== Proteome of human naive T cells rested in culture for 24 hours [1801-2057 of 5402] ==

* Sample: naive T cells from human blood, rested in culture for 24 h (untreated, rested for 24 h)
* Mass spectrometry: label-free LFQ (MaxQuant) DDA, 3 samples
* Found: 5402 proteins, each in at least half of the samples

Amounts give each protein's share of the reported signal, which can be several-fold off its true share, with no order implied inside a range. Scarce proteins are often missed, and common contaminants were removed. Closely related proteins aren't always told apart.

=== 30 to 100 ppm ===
gene_name,description
AASDHPPT,L-aminoadipate-semialdehyde dehydrogenase-phosphopantetheinyl transferase
ACAD8,"Isobutyryl-CoA dehydrogenase, mitochondrial"
ACAP2,"Arf-GAP with coiled-coil, ANK repeat and PH domain-containing protein 2"
ACOT13,Acyl-coenzyme A thioesterase 13
ACSS1,"Acetyl-coenzyme A synthetase 2-like, mitochondrial"
AGFG1,Arf-GAP domain and FG repeat-containing protein 1
ANKLE2,Ankyrin repeat and LEM domain-containing protein 2
ANXA4,Annexin A4
APOD,Apolipoprotein D
APOH,Beta-2-glycoprotein 1
ATAD3A,ATPase family AAA domain-containing protein 3A
ATP5MK,"ATP synthase F(0) complex subunit k, mitochondrial"
ATXN2L,Ataxin-2-like protein
BABAM2,BRISC and BRCA1-A complex member 2
BCKDHB,"2-oxoisovalerate dehydrogenase subunit beta, mitochondrial"
BCL2L13,Bcl-2-like protein 13
BID,BH3-interacting domain death agonist
BROX,BRO1 domain-containing protein BROX
C11orf68,UPF0696 protein C11orf68
C1QC,Complement C1q subcomponent subunit C
C8B,Complement component C8 beta chain
C8G,Complement component C8 gamma chain
C9orf78,Splicing factor C9orf78
CAPRIN1,Caprin-1
CARD11,Caspase recruitment domain-containing protein 11
CARS2,"Probable cysteine--tRNA ligase, mitochondrial"
CD2,T-cell surface antigen CD2
CD59,CD59 glycoprotein
CDC40,Pre-mRNA-processing factor 17
CETP,Cholesteryl ester transfer protein
CFAP20,Cilia- and flagella-associated protein 20
CHAMP1,Chromosome alignment-maintaining phosphoprotein 1
CHD3,Chromodomain-helicase-DNA-binding protein 3
CLTA,Clathrin light chain A
CMTR1,Cap-specific mRNA (nucleoside-2'-O-)-methyltransferase 1
COQ8A,"Atypical kinase COQ8A, mitochondrial"
CREB1,Cyclic AMP-responsive element-binding protein 1
CRNKL1,Crooked neck-like protein 1
CSTF3,Cleavage stimulation factor subunit 3
CTR9,RNA polymerase-associated protein CTR9 homolog
CUL1,Cullin-1
CUL4A,Cullin-4A
CUL5,Cullin-5
CXXC1,CXXC-type zinc finger protein 1
CYB5B,Cytochrome b5 type B
DCUN1D1,DCN1-like protein 1
DDX47,Probable ATP-dependent RNA helicase DDX47
DDX54,ATP-dependent RNA helicase DDX54
DHRS7,Dehydrogenase/reductase SDR family member 7
DHX30,ATP-dependent RNA helicase DHX30
DHX8,ATP-dependent RNA helicase DHX8
DIDO1,Death-inducer obliterator 1
DNAJA3,"DnaJ homolog subfamily A member 3, mitochondrial"
DNTTIP2,Deoxynucleotidyltransferase terminal-interacting protein 2
DPM1,Dolichol-phosphate mannosyltransferase subunit 1
ECI1,"Enoyl-CoA delta isomerase 1, mitochondrial"
ECPAS,Proteasome adapter and scaffold protein ECM29
EIF2B1,Translation initiation factor eIF2B subunit alpha
EMD,Emerin
EPS15L1,Epidermal growth factor receptor substrate 15-like 1
ERBIN,Erbin
ERP44,Endoplasmic reticulum resident protein 44
EXOSC3,Exosome complex component RRP40
FAM114A2,Protein FAM114A2
FAM169A,Soluble lamin-associated protein of 75 kDa
FKBP2,Peptidyl-prolyl cis-trans isomerase FKBP2
FLYWCH2,FLYWCH family member 2
FOXP1,Forkhead box protein P1
FXR1,RNA-binding protein FXR1
G3BP2,Ras GTPase-activating protein-binding protein 2
GATAD2A,Transcriptional repressor p66-alpha
GCA,Grancalcin
GCHFR,GTP cyclohydrolase 1 feedback regulatory protein
GEMIN5,Gem-associated protein 5
GFM1,"Elongation factor G, mitochondrial"
GLG1,Golgi apparatus protein 1
GMDS,"GDP-mannose 4,6 dehydratase"
GMIP,GEM-interacting protein
GNAS,Guanine nucleotide-binding protein G(s) subunit alpha isoforms short
GOLPH3,Golgi phosphoprotein 3
GOT2,"Aspartate aminotransferase, mitochondrial"
GPD1L,Glycerol-3-phosphate dehydrogenase 1-like protein
GPD2,"Glycerol-3-phosphate dehydrogenase, mitochondrial"
GSPT2,Eukaryotic peptide chain release factor GTP-binding subunit ERF3B
GTPBP1,GTP-binding protein 1
GYS1,"Glycogen [starch] synthase, muscle"
HDAC2,Histone deacetylase 2
HDAC4,Histone deacetylase 4
HLA-C,"HLA class I histocompatibility antigen, C alpha chain"
HMGN3,High mobility group nucleosome-binding domain-containing protein 3
HSD17B8,(3R)-3-hydroxyacyl-CoA dehydrogenase
HSDL2,Hydroxysteroid dehydrogenase-like protein 2
ICAM3,Intercellular adhesion molecule 3
IK,Protein Red
ILK,Scaffold protein ILK
INPP4A,Inositol polyphosphate-4-phosphatase type I A
INTS3,Integrator complex subunit 3
IPO8,Importin-8
IRF3,Interferon regulatory factor 3
ITGA6,Integrin alpha-6
IWS1,Protein IWS1 homolog
KDM2A,Lysine-specific demethylase 2A
KLKB1,Plasma kallikrein
LAMP1,Lysosome-associated membrane glycoprotein 1
LETM1,Mitochondrial proton/calcium exchanger protein
LY75,Lymphocyte antigen 75
LYPLAL1,Lysophospholipase-like protein 1
LZIC,Protein LZIC
MAP4K1,Mitogen-activated protein kinase kinase kinase kinase
MAPK13,Mitogen-activated protein kinase 13
MDP1,Magnesium-dependent phosphatase 1
MESD,LRP chaperone MESD
METTL16,RNA N(6)-adenosine-methyltransferase METTL16
MICAL1,[F-actin]-monooxygenase MICAL1
MMAA,"Methylmalonic aciduria type A protein, mitochondrial"
MSH6,DNA mismatch repair protein Msh6
MSI2,RNA-binding protein Musashi homolog 2
MT-ATP6,ATP synthase F(0) complex subunit a
MTA1,Metastasis-associated protein MTA1
MTMR1,Phosphatidylinositol-3-phosphate phosphatase MTMR1
MTOR,Serine/threonine-protein kinase mTOR
MYO9B,Unconventional myosin-IXb
NCK1,SH2/SH3 adapter protein NCK1
NCOA5,Nuclear receptor coactivator 5
NCOR1,Nuclear receptor corepressor 1
NDRG3,Protein NDRG3
NDUFA2,NADH dehydrogenase [ubiquinone] 1 alpha subcomplex subunit 2
NDUFAF2,NADH dehydrogenase [ubiquinone] 1 alpha subcomplex assembly factor 2
NDUFB5,"NADH dehydrogenase [ubiquinone] 1 beta subcomplex subunit 5, mitochondrial"
NDUFB8,"NADH dehydrogenase [ubiquinone] 1 beta subcomplex subunit 8, mitochondrial"
NDUFS7,"NADH dehydrogenase [ubiquinone] iron-sulfur protein 7, mitochondrial"
NDUFS8,"NADH dehydrogenase [ubiquinone] iron-sulfur protein 8, mitochondrial"
NIFK,MKI67 FHA domain-interacting nucleolar phosphoprotein
NIP7,60S ribosome subunit biogenesis protein NIP7 homolog
NOC2L,Nucleolar complex protein 2 homolog
NRF1,Nuclear respiratory factor 1
NT5DC1,5'-nucleotidase domain-containing protein 1
NUBP2,Cytosolic Fe-S cluster assembly factor NUBP2
NUCKS1,Nuclear ubiquitous casein and cyclin-dependent kinase substrate 1
NUDT16L1,Tudor-interacting repair regulator protein
NUP35,Nucleoporin NUP35
NUP54,Nucleoporin p54
NUP85,Nuclear pore complex protein Nup85
NXF1,Nuclear RNA export factor 1
PARN,Poly(A)-specific ribonuclease PARN
PARP10,Protein mono-ADP-ribosyltransferase PARP10
PCK2,"Phosphoenolpyruvate carboxykinase [GTP], mitochondrial"
PCYT1A,Choline-phosphate cytidylyltransferase A
PDK3,"[Pyruvate dehydrogenase (acetyl-transferring)] kinase isozyme 3, mitochondrial"
PEPD,Xaa-Pro dipeptidase
PES1,Pescadillo homolog
PFDN2,Prefoldin subunit 2
PFDN5,Prefoldin subunit 5
PFKM,"ATP-dependent 6-phosphofructokinase, muscle type"
PHGDH,D-3-phosphoglycerate dehydrogenase
PHIP,PH-interacting protein
PHPT1,14 kDa phosphohistidine phosphatase
PIN1,Peptidyl-prolyl cis-trans isomerase NIMA-interacting 1
PLCB2,"1-phosphatidylinositol 4,5-bisphosphate phosphodiesterase beta-2"
PMM2,Phosphomannomutase 2
POLR2E,"DNA-directed RNA polymerases I, II, and III subunit RPABC1"
PPIE,Peptidyl-prolyl cis-trans isomerase E
PPIG,Peptidyl-prolyl cis-trans isomerase G
PPME1,Protein phosphatase methylesterase 1
PPP2R5D,Serine/threonine-protein phosphatase 2A 56 kDa regulatory subunit delta isoform
PPP4R3A,Serine/threonine-protein phosphatase 4 regulatory subunit 3A
PRKAA1,5'-AMP-activated protein kinase catalytic subunit alpha-1
PROS1,Vitamin K-dependent protein S
PRPF38A,Pre-mRNA-splicing factor 38A
PRPSAP1,Phosphoribosyl pyrophosphate synthase-associated protein 1
PSD4,PH and SEC7 domain-containing protein 4
PUDP,Pseudouridine-5'-phosphatase
PUS1,Pseudouridylate synthase 1 homolog
QRICH1,Transcriptional regulator QRICH1
RALA,Ras-related protein Ral-A
RAPGEF6,Rap guanine nucleotide exchange factor 6
RBBP5,Retinoblastoma-binding protein 5
RBM12B,RNA-binding protein 12B
RBX1,E3 ubiquitin-protein ligase RBX1
RFC3,Replication factor C subunit 3
RFC5,Replication factor C subunit 5
RIPK1,Receptor-interacting serine/threonine-protein kinase 1
RNF40,E3 ubiquitin-protein ligase BRE1B
RNMT,mRNA cap guanine-N(7) methyltransferase
RPL7L1,Ribosomal protein uL30-like
RRAGC/RRAGD,Ras-related GTP-binding protein C
RRP12,RRP12-like protein
RRP1B,Ribosomal RNA processing protein 1 homolog B
RSU1,Ras suppressor protein 1
RTF1,RNA polymerase-associated protein RTF1 homolog
RUNX1,Runt-related transcription factor 1
SAA4,Serum amyloid A-4 protein
SAP130,Histone deacetylase complex subunit SAP130
SCAF8,SR-related and CTD-associated factor 8
SEC11A,Signal peptidase complex catalytic subunit SEC11A
SEC16A,Protein transport protein Sec16A
SERPINC1,Antithrombin-III
SGTA,Small glutamine-rich tetratricopeptide repeat-containing protein alpha
SGTB,Small glutamine-rich tetratricopeptide repeat-containing protein beta
SHOC2,Leucine-rich repeat protein SHOC-2
SLIRP,"SRA stem-loop-interacting RNA-binding protein, mitochondrial"
SLK,STE20-like serine/threonine-protein kinase
SMNDC1,Survival of motor neuron-related-splicing factor 30
SNAPIN,SNARE-associated protein Snapin
SNRPB2,U2 small nuclear ribonucleoprotein B''
SNX12,Sorting nexin-12
SNX3,Sorting nexin-3
SOD2,"Superoxide dismutase [Mn], mitochondrial"
SORL1,Sortilin-related receptor
SPN,Leukosialin
SSR4,Translocon-associated protein subunit delta
STAG1,Cohesin subunit SA-1
STAMBP,STAM-binding protein
STOML2,"Stomatin-like protein 2, mitochondrial"
STXBP3,Syntaxin-binding protein 3
SYNE3,Nesprin-3
TATDN1,Deoxyribonuclease TATDN1
TATDN2,3'-5' RNA nuclease TATDN2
TBL3,Transducin beta-like protein 3
TERF2,Telomeric repeat-binding factor 2
THBS1,Thrombospondin-1
THEM4,Acyl-coenzyme A thioesterase THEM4
THOC1,THO complex subunit 1
THOC3,THO complex subunit 3
THOC6,THO complex subunit 6
TIMM13,Mitochondrial import inner membrane translocase subunit Tim13
TIMM44,Mitochondrial import inner membrane translocase subunit TIM44
TIPRL,TIP41-like protein
TMEM109,Voltage-gated monoatomic cation channel TMEM109
TP53RK,EKC/KEOPS complex subunit TP53RK
TRIR,Telomerase RNA component interacting RNase
TRMT11,tRNA (guanine(10)-N(2))-methyltransferase TRMT11
UBAP2L,Ubiquitin-associated protein 2-like
UBASH3A,Ubiquitin-associated and SH3 domain-containing protein A
UBE2K,Ubiquitin-conjugating enzyme E2 K
UBE2O,(E3-independent) E2 ubiquitin-conjugating enzyme
UBE2Z,Ubiquitin-conjugating enzyme E2 Z
UFM1,Ubiquitin-fold modifier 1
UNC45A,Protein unc-45 homolog A
USP48,Ubiquitin carboxyl-terminal hydrolase 48
UTP18,U3 small nucleolar RNA-associated protein 18 homolog
VAC14,Protein VAC14 homolog
VBP1,Prefoldin subunit 3
VCPIP1,Deubiquitinating protein VCPIP1
VPS11,Vacuolar protein sorting-associated protein 11 homolog
VPS26B,Vacuolar protein sorting-associated protein 26B
WAPL,Wings apart-like protein homolog
WDR12,Ribosome biogenesis protein WDR12
WDR18,WD repeat-containing protein 18
WDR43,WD repeat-containing protein 43
XPO4,Exportin-4
XRCC1,DNA repair protein XRCC1
XRN1,5'-3' exoribonuclease 1
YTHDC1,YTH domain-containing protein 1
ZC3H11A,Zinc finger CCCH domain-containing protein 11A
ZC3H15,Zinc finger CCCH domain-containing protein 15
ZFR,Zinc finger RNA-binding protein